Rattus norvegicus Ceacam1 Cell adhesion molecule CEACAM1

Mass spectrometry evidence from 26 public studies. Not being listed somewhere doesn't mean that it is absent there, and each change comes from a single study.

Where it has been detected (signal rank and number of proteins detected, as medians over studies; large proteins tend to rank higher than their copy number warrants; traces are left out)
  intestinal fluid: no. 80 of 480 (1 study)
  submandibular gland: no. 680 of 4700 (1 study)
  lung: no. 1000 of 5100 (3 studies, 480 to 1000)
  urine: no. 770 of 1900 (1 study)
  liver: no. 1200 of 3300 (13 studies, middle half 840 to 1300)
  blood: no. 760 of 1400 (1 study)
  primary hepatocytes: no. 970 of 2200 (1 study)
  cultured neuronal cells: no. 1700 of 6300 (1 study)
  INS-1 832/13 cells: no. 1300 of 3200 (1 study)
  INS-1 cells: no. 1900 of 5000 (1 study)
  kidney: no. 2300 of 6200 (4 studies, 1000 to 3100)
  glomerulus: no. 2800 of 6200 (1 study)
  kidney tubules: no. 3200 of 5900 (1 study)

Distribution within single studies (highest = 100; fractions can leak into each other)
  liver 100, lung 44, spleen 7, kidney 6
  lung 100, kidney 26
  microvascular fragment spheroids 100, angiotumoroids 19

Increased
  angiotumoroid (tumor cells plus microvascular fragments) vs tumor cell spheroid — angiotumoroids of primary rat breast tumor cells co-cultured with adipose-derived microvascular fragments in low-attachment culture vs spheroids of primary rat breast tumor cells grown in low-attachment culture — quantified only in Angiotumoroid (n=4)
  ZSF1 obese HFpEF vs WKY control — liver of rats — 2-fold (n=5)

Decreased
  angiotumoroid (tumor cells plus microvascular fragments) vs microvascular fragment spheroid — angiotumoroids of primary rat breast tumor cells co-cultured with adipose-derived microvascular fragments in low-attachment culture vs spheroids of rat adipose-derived microvascular fragments grown in low-attachment culture — 5.2-fold (n=4)

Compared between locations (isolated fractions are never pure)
  brain vs liver — Rattus norvegicus — quantified only in liver (n=3)
  defect callus with scaffold vs contralateral bone, non-diabetic rats, 21 days — femoral bone tissue of rats — 2.5-fold lower (n=4)
  defect callus with scaffold vs contralateral bone, diabetic rats, 21 days — femoral bone tissue of rats — 2-fold lower (n=4)
  kidney vs lung — Rattus norvegicus — 6.8-fold lower (n=8, technical repeats)
  kidney vs liver — Rattus norvegicus — quantified only in liver (n=3)
  liver vs brain — Rattus norvegicus — quantified only in liver (n=8, technical repeats)
  lung vs kidney — Rattus norvegicus — 3.3-fold higher (n=4)
  testis vs kidney — Rattus norvegicus — quantified only in kidney (n=4)
  testis vs liver — Rattus norvegicus — quantified only in liver (n=3)